## Arabidopsis thaliana CML27 (Probable calcium-binding protein CML27)

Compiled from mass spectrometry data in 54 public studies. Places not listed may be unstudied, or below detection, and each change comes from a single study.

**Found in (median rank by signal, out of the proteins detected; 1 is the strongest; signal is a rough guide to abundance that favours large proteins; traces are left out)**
- leaf epidermis | no. 290 of 3700 (1 study)
- leaf epidermis (Arabidopsis thaliana with Fusarium graminearum) | no. 340 of 3600 (1 study)
- dry seed | no. 480 of 2800 (1 study)
- leaf | no. 590 of 2500 (7 studies, 510 to 1100)
- seed | no. 1100 of 7800 (1 study)
- cell suspension culture | no. 950 of 4800 (1 study)
- root | no. 1000 of 5500 (6 studies, 310 to 3700)
- mature pollen | no. 860 of 3700 (1 study)
- seedling | no. 950 of 4100 (14 studies, middle half 730 to 1500)
- embryo | no. 690 of 1900 (1 study)
- leaf trichomes | no. 620 of 940 (1 study)
- shoot | no. 1400 of 4400 (3 studies, 370 to 2900)
- whole plant | no. 2000 of 4800 (4 studies, 850 to 2900)
- cultured cells | no. 2000 of 5100 (2 studies, 660 to 3400)
- rosette | no. 1600 of 2500 (3 studies, 580 to 3400)

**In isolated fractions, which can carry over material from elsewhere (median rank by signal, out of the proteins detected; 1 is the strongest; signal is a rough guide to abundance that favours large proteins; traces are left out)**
- germinating seed, heat-stable proteome | no. 65 of 490 (1 study)
- seedling, heat-stable proteome | no. 81 of 650 (1 study)
- seedling-fungus co-culture, culture medium (Arabidopsis thaliana with Trichoderma harzianum) | no. 91 of 560 (1 study)
- leaf, membranes | no. 220 of 2600 (1 study)
- hypocotyl, cytosol | no. 400 of 2900 (1 study)
- leaf apoplast, apoplastic fluid (Arabidopsis thaliana with Albugo laibachii) | no. 540 of 2000 (1 study)
- cell suspension culture, soluble fraction | no. 1000 of 6000 (1 study)
- leaf, cell wall | no. 630 of 2300 (1 study)
- seed, monosomes | no. 1400 of 5900 (1 study)

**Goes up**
- pNHP1 line vs wild type — leaves of 28-day-old Arabidopsis thaliana plants — 4.1-fold (n=3)
- pNHP2 line vs wild type — leaves of 28-day-old Arabidopsis thaliana plants — 4.9-fold (n=3)
- Cvi-0 vs Col-0, imbibed seeds, polysomal fraction — seeds of Arabidopsis thaliana accession Cvi-0 vs seeds of Arabidopsis thaliana accession Col-0 — 6.9-fold (n=3)
- 150 mM NaCl for 2 days vs untreated, in Col-0 — seedlings of Arabidopsis thaliana Col-0 — 3.2-fold (n=3)
- carbon starvation vs control with carbon, in atg5 knockout — Arabidopsis thaliana plants — 1.5-fold (n=4)

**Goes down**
- simultaneous copper and iron deficiency vs control — rosette leaves of hydroponically grown Arabidopsis thaliana Col-0 plants — 2.5-fold (n=4)
- 8 h high light vs normal light — leaves of 5-week-old Arabidopsis thaliana Col-0 plants — 2.1-fold (n=4)
- cold acclimation vs non-acclimated — apoplastic cell wall-associated proteins extracted with CaCl2 from rosettes of Arabidopsis thaliana accession Col-0 — 2.9-fold (n=4)
- nitrogen starvation vs control with nitrogen — Arabidopsis thaliana Col-0 plants — 5.1-fold (n=4)
- nitrogen starvation vs control with nitrogen, in atg5 knockout — Arabidopsis thaliana plants — 4.4-fold (n=4)
- nitrogen starvation vs control with nitrogen, in atg7 knockout — Arabidopsis thaliana plants — 4.7-fold (n=4)
- nitrogen starvation vs control with nitrogen, in atg8 nine-gene mutant — Arabidopsis thaliana plants — 5-fold (n=4)

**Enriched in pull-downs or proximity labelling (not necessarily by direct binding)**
- TurboID-ROP6 pull-down vs TurboID-YFP alone, both mock-treated — streptavidin pull-downs from 7-day-old Arabidopsis thaliana seedlings expressing TurboID-Venus-ROP6 vs streptavidin pull-downs from 7-day-old Arabidopsis thaliana seedlings expressing TurboID-YFP — 4.1-fold (n=3)
- TurboID-ROP6 pull-down vs TurboID-YFP alone, both IAA-treated — streptavidin pull-downs from 7-day-old Arabidopsis thaliana seedlings expressing TurboID-Venus-ROP6 vs streptavidin pull-downs from 7-day-old Arabidopsis thaliana seedlings expressing TurboID-YFP — 3.2-fold (n=3)